PE 18:2_20:5

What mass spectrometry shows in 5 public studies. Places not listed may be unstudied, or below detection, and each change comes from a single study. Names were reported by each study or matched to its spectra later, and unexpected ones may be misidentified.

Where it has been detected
  MCF-7 cells (Homo sapiens) — 1 study
  A549 cells (Homo sapiens) — 1 study
  right ventricle (Ovis aries) — 1 study
  optic tectum (Xenopus laevis) — 1 study

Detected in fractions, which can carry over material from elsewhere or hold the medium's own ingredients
  skeletal muscle, mitochondria (Mus musculus) — 1 study